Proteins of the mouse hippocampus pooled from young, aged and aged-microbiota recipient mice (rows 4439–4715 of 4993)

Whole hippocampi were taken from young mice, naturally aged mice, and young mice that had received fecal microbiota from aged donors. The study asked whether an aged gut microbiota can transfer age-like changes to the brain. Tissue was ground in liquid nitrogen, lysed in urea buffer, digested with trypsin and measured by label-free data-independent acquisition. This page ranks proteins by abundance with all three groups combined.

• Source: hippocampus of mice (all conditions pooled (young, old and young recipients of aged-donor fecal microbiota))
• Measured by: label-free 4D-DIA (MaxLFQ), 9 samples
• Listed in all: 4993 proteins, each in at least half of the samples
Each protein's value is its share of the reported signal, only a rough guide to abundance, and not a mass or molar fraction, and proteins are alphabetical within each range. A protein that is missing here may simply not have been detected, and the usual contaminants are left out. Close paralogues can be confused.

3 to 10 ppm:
• Aasdhppt, L-aminoadipate-semialdehyde dehydrogenase-phosphopantetheinyl transferase
• Abca1, Phospholipid-transporting ATPase ABCA1
• Abca8b, ABC-type organic anion transporter ABCA8B
• Abca9, ATP-binding cassette sub-family A member 9
• Acot8, Acyl-coenzyme A thioesterase 8
• Acox3, Peroxisomal acyl-coenzyme A oxidase 3
• Adam9, Disintegrin and metalloproteinase domain-containing protein 9
• Adar, Double-stranded RNA-specific adenosine deaminase
• Aida, Axin interactor, dorsalization-associated protein
• Alg9, Alpha-1,2-mannosyltransferase ALG9
• Alkbh5, RNA demethylase ALKBH5
• Ankh, Mineralization regulator ANKH
• Ankrd27, Ankyrin repeat domain-containing protein 27
• Ankrd34b, Ankyrin repeat domain-containing protein 34B
• Ap5s1, AP-5 complex subunit sigma-1
• Apoh, Beta-2-glycoprotein 1
• Aqr, RNA helicase aquarius
• Arap1, Arf-GAP with Rho-GAP domain, ANK repeat and PH domain-containing protein 1
• Arhgap33, Rho GTPase-activating protein 33
• Arhgef10l, Rho guanine nucleotide exchange factor 10-like protein
• Arl6ip4, ADP-ribosylation factor-like protein 6-interacting protein 4
• Arrb2, Beta-arrestin-2
• Ascc1, Activating signal cointegrator 1 complex subunit 1
• Ascc2, Activating signal cointegrator 1 complex subunit 2
• Ascc3, Activating signal cointegrator 1 complex subunit 3
• Atxn1, Ataxin-1
• Babam1, BRISC and BRCA1-A complex member 1
• Bag3, BAG family molecular chaperone regulator 3
• Bbs7, BBSome complex member BBS7
• Bclaf1, Bcl-2-associated transcription factor 1
• Birc2, Baculoviral IAP repeat-containing protein 2
• Ca1, Carbonic anhydrase 1
• Cachd1, VWFA and cache domain-containing protein 1
• Camk1, Calcium/calmodulin-dependent protein kinase type 1
• Camta2, Calmodulin-binding transcription activator 2
• Cand2, Cullin-associated NEDD8-dissociated protein 2
• Cavin2, Caveolae-associated protein 2
• Cbll1, E3 ubiquitin-protein ligase Hakai
• Ccdc25, Coiled-coil domain-containing protein 25
• Cd109, CD109 antigen
• Cd2ap, CD2-associated protein
• Cd34, Hematopoietic progenitor cell antigen CD34
• Cdc73, Parafibromin
• Cdh8, Cadherin-8
• Cdk16, Cyclin-dependent kinase 16
• Cdk7, Cyclin-dependent kinase 7
• Cds1, Phosphatidate cytidylyltransferase 1
• Chd2, Chromodomain-helicase-DNA-binding protein 2
• Chka, Choline kinase alpha
• Chlsn, Cholesin
• Clcn2, Chloride channel protein 2
• Clip4, CAP-Gly domain-containing linker protein 4
• Cnnm2, Metal transporter CNNM2
• Cnot4, CCR4-NOT transcription complex subunit 4
• Cobll1, Cordon-bleu protein-like 1
• Cog3, Conserved oligomeric Golgi complex subunit 3
• Cox6a2, Cytochrome c oxidase subunit 6A2, mitochondrial
• Cpne9, Copine-9
• Crlf3, Cytokine receptor-like factor 3
• Crnkl1, Crooked neck-like protein 1
• Cwf19l1, CWF19-like protein 1
• Cyth1, Cytohesin-1
• Dcaf5, DDB1- and CUL4-associated factor 5
• Dcun1d4, DCN1-like protein 4
• Ddx25, ATP-dependent RNA helicase DDX25
• Ddx47, Probable ATP-dependent RNA helicase DDX47
• Dennd4c, DENN domain-containing protein 4C
• Dis3, Exosome complex exonuclease RRP44
• Dnajc15, DnaJ homolog subfamily C member 15
• Dock11, Dedicator of cytokinesis protein 11
• Dock2, Dedicator of cytokinesis protein 2
• Dock5, Dedicator of cytokinesis protein 5
• Dop1a, Protein DOP1A
• Dpy19l1, Protein C-mannosyl-transferase DPY19L1
• Drd5, D(1B) dopamine receptor
• Dtd2, D-aminoacyl-tRNA deacylase 2
• Dvl3, Segment polarity protein dishevelled homolog DVL-3
• Dym, Dymeclin
• Dync2h1, Cytoplasmic dynein 2 heavy chain 1
• Dynlrb1, Dynein light chain roadblock-type 1
• Ears2, Nondiscriminating glutamyl-tRNA synthetase EARS2, mitochondrial
• Eef2k, Eukaryotic elongation factor 2 kinase
• Elac1, Zinc phosphodiesterase ELAC protein 1
• Ep400, E1A-binding protein p400
• Epg5, Ectopic P granules protein 5 homolog
• Erap1, Endoplasmic reticulum aminopeptidase 1
• Erbin, Erbin
• Etnppl, Ethanolamine-phosphate phospho-lyase
• Exosc10, Exosome complex component 10
• Fam185a, Protein FAM185A
• Fbxo38, F-box only protein 38
• Fcho2, F-BAR domain only protein 2
• Fermt3, Fermitin family homolog 3
• Fhip2b, FHF complex subunit HOOK-interacting protein 2B
• Fkbpl, FK506-binding protein-like
• Flrt3, Leucine-rich repeat transmembrane protein FLRT3
• Foxo1, Forkhead box protein O1
• Foxred1, FAD-dependent oxidoreductase domain-containing protein 1
• Frmd8, FERM domain-containing protein 8
• Fstl4, Follistatin-related protein 4
• Galnt1, Polypeptide N-acetylgalactosaminyltransferase 1
• Glcci1, Glucocorticoid-induced transcript 1 protein
• Gmfb, Glia maturation factor beta
• Gna12, Guanine nucleotide-binding protein subunit alpha-12
• Gpat4, Glycerol-3-phosphate acyltransferase 4
• Gpkow, G-patch domain and KOW motifs-containing protein
• Gpr162, Probable G-protein coupled receptor 162
• Gprasp2, G-protein coupled receptor-associated sorting protein 2
• Grb10, Growth factor receptor-bound protein 10
• Gtf3c1, General transcription factor 3C polypeptide 1
• Gtpbp8, GTP-binding protein 8
• Gulp1, PTB domain-containing engulfment adapter protein 1
• Hemk2, Methyltransferase HEMK2
• Hgh1, Protein HGH1 homolog
• Hrg, Histidine-rich glycoprotein
• Hycc1, Hyccin
• Ica1l, Islet cell autoantigen 1-like protein
• Ift122, Intraflagellar transport protein 122 homolog
• Igf1r, Insulin-like growth factor 1 receptor
• Inppl1, Phosphatidylinositol 3,4,5-trisphosphate 5-phosphatase 2
• IntS13, Integrator complex subunit 13
• Ints3, Integrator complex subunit 3
• Itfg2, KICSTOR complex protein ITFG2
• Itga7, Integrin alpha-7
• Itpr2, Inositol 1,4,5-trisphosphate-gated calcium channel ITPR2
• Jak1, Tyrosine-protein kinase JAK1
• Kank3, KN motif and ankyrin repeat domain-containing protein 3
• Kbtbd3, Kelch repeat and BTB domain-containing protein 3
• Kcnh1, Voltage-gated delayed rectifier potassium channel KCNH1
• Kcnq3, Potassium voltage-gated channel subfamily KQT member 3
• Kcnq5, Potassium voltage-gated channel subfamily KQT member 5
• Kdm1a, Lysine-specific histone demethylase 1A
• Kdm3b, Lysine-specific demethylase 3B
• Lemd2, LEM domain-containing protein 2
• Lgi4, Leucine-rich repeat LGI family member 4
• Lgmn, Legumain
• Lmtk2, Serine/threonine-protein kinase LMTK2
• Lpcat2, Lysophosphatidylcholine acyltransferase 2
• Lpp, Lipoma-preferred partner homolog
• Lrch1, Leucine-rich repeat and calponin homology domain-containing protein 1
• Lrfn4, Leucine-rich repeat and fibronectin type-III domain-containing protein 4
• Lrrfip1, Leucine-rich repeat flightless-interacting protein 1
• Lsm14b, Protein LSM14 homolog B
• Magee1, Melanoma-associated antigen E1
• Map3k7, Mitogen-activated protein kinase kinase kinase 7
• Mapk14, Mitogen-activated protein kinase 14
• Mcmbp, Mini-chromosome maintenance complex-binding protein
• Mdm1, Nuclear protein MDM1
• Mepce, 7SK snRNA methylphosphate capping enzyme
• Mfn1, Mitofusin-1
• Mib2, E3 ubiquitin-protein ligase MIB2
• Mocs2, Molybdopterin synthase catalytic subunit
• Morn4, MORN repeat-containing protein 4
• Msh6, DNA mismatch repair protein Msh6
• Mtmr2, Phosphatidylinositol-3,5-bisphosphate 3-phosphatase MTMR2
• Mtus2, Microtubule-associated tumor suppressor candidate 2 homolog
• Myd88, Myeloid differentiation primary response protein MyD88
• Myh7, Myosin-7
• Myorg, Myogenesis-regulating glycosidase
• Myt1l, Myelin transcription factor 1-like protein
• Nacad, NAC-alpha domain-containing protein 1
• Nav3, Neuron navigator 3
• Ncor1, Nuclear receptor corepressor 1
• Ndufv3, NADH dehydrogenase [ubiquinone] flavoprotein 3, mitochondrial
• Neurl4, Neuralized-like protein 4
• Nfat5, Nuclear factor of activated T-cells 5
• Ngly1, Peptide-N(4)-(N-acetyl-beta-glucosaminyl)asparagine amidase
• Nicn1, Nicolin-1
• Noct, Nocturnin
• Nosip, Nitric oxide synthase-interacting protein
• Nprl3, GATOR1 complex protein NPRL3
• Ntpcr, Cancer-related nucleoside-triphosphatase homolog
• Osbpl11, Oxysterol-binding protein-related protein 11
• Osbpl3, Oxysterol-binding protein-related protein 3
• P4ha1, Prolyl 4-hydroxylase subunit alpha-1
• Paat, ATPase PAAT
• Pak6, Serine/threonine-protein kinase PAK 6
• Palm3, Paralemmin-3
• Pals1, Protein PALS1
• Patl1, Protein PAT1 homolog 1
• Pcdh19, Protocadherin-19
• Pcnp, PEST proteolytic signal-containing nuclear protein
• Pcnx3, Pecanex-like protein 3
• Pde9a, High affinity cGMP-specific 3',5'-cyclic phosphodiesterase 9A
• Pex26, Peroxisome assembly protein 26
• Pex6, Peroxisomal ATPase PEX6
• Phc2, Polyhomeotic-like protein 2
• Pld1, Phospholipase D1
• Plxna3, Plexin-A3
• Pom121, Nuclear envelope pore membrane protein POM 121
• Ppp4r2, Serine/threonine-protein phosphatase 4 regulatory subunit 2
• Pptc7, Protein phosphatase PTC7 homolog
• Prelp, Prolargin
• Prickle1, Prickle-like protein 1
• Prkg1, cGMP-dependent protein kinase 1
• Prox1, Prospero homeobox protein 1
• Psmd10, 26S proteasome non-ATPase regulatory subunit 10
• Ptdss2, Phosphatidylserine synthase 2
• Ptpn6, Tyrosine-protein phosphatase non-receptor type 6
• Ptprm, Receptor-type tyrosine-protein phosphatase mu
• Rab40c, Ras-related protein Rab-40C
• Ranbp10, Ran-binding protein 10
• Rerg, Ras-related and estrogen-regulated growth inhibitor
• Rftn1, Raftlin
• Rhbdl3, Rhomboid-related protein 3
• Ripor2, Rho family-interacting cell polarization regulator 2
• Rnf114, E3 ubiquitin-protein ligase RNF114
• Rnf2, E3 ubiquitin-protein ligase RING2
• Rpap1, RNA polymerase II-associated protein 1
• Safb2, Scaffold attachment factor B2
• Scaf8, SR-related and CTD-associated factor 8
• Sdc3, Syndecan-3
• Sgsm3, Small G protein signaling modulator 3
• Sharpin, Sharpin
• Sin3a, Paired amphipathic helix protein Sin3a
• Slc15a2, Solute carrier family 15 member 2
• Slc20a1, Sodium-dependent phosphate transporter 1
• Slc25a44, Solute carrier family 25 member 44
• Slc4a2, Anion exchange protein 2
• Slc5a3, Sodium/myo-inositol cotransporter
• Slc6a8, Sodium- and chloride-dependent creatine transporter 1
• Slc7a11, Cystine/glutamate transporter
• Slc7a6os, Probable RNA polymerase II nuclear localization protein SLC7A6OS
• Slit1, Slit homolog 1 protein
• Smg1, Serine/threonine-protein kinase SMG1
• Smg8, Nonsense-mediated mRNA decay factor SMG8
• Smyd3, Histone-lysine N-methyltransferase SMYD3
• Snx19, Sorting nexin-19
• Snx25, Sorting nexin-25
• Spats2, Spermatogenesis-associated serine-rich protein 2
• Spg21, Maspardin
• Splicing, Splicing factor C9orf78 homolog
• Spta1, Spectrin alpha chain, erythrocytic 1
• Sra1, Steroid receptor RNA activator 1
• Srgap1, SLIT-ROBO Rho GTPase-activating protein 1
• St8sia3, Alpha-N-acetylneuraminate alpha-2,8-sialyltransferase ST8SIA3
• Stk16, Serine/threonine-protein kinase 16
• Stk3, Serine/threonine-protein kinase 3
• Stradb, STE20-related kinase adapter protein beta
• Suco, SUN domain-containing ossification factor
• Synm, Synemin
• Szt2, KICSTOR complex protein SZT2
• Tbr1, T-box brain protein 1
• TCAIM, T-cell activation inhibitor, mitochondrial
• Tcf4, Transcription factor 4
• Tex10, Testis-expressed protein 10
• Timp2, Metalloproteinase inhibitor 2
• Tmcc3, Transmembrane and coiled-coil domain protein 3
• Tmed8, Protein TMED8
• Tmeff2, Tomoregulin-2
• Tmem132e, Transmembrane protein 132E
• Tmem192, Transmembrane protein 192
• Toe1, Target of EGR1 protein 1
• Traf7, E3 ubiquitin-protein ligase TRAF7
• Trak1, Trafficking kinesin-binding protein 1
• Trim33, E3 ubiquitin-protein ligase TRIM33
• Trim36, E3 ubiquitin-protein ligase Trim36
• Trmt1, tRNA (guanine(26)-N(2))-dimethyltransferase
• Trmt6, tRNA (adenine(58)-N(1))-methyltransferase non-catalytic subunit TRM6
• Txnrd2, Thioredoxin reductase 2, mitochondrial
• Tyw5, tRNA wybutosine-synthesizing protein 5
• Ubap2, Ubiquitin-associated protein 2
• Uevld, Ubiquitin-conjugating enzyme E2 variant 3
• UPF0545, Synaptic plasticity regulator PANTS
• Usp20, Ubiquitin carboxyl-terminal hydrolase 20
• Usp25, Ubiquitin carboxyl-terminal hydrolase 25
• Vav3, Guanine nucleotide exchange factor VAV3
• Vps37a, Vacuolar protein sorting-associated protein 37A
• Vwf, von Willebrand factor
• Wwox, WW domain-containing oxidoreductase
• Xab2, Pre-mRNA-splicing factor SYF1
• Xpr1, Solute carrier family 53 member 1
• Ythdf2, YTH domain-containing family protein 2
• Zc3h11a, Zinc finger CCCH domain-containing protein 11A
• Znf346, Zinc finger protein 346
• Znf532, Zinc finger protein 532
• Znf598, E3 ubiquitin-protein ligase ZNF598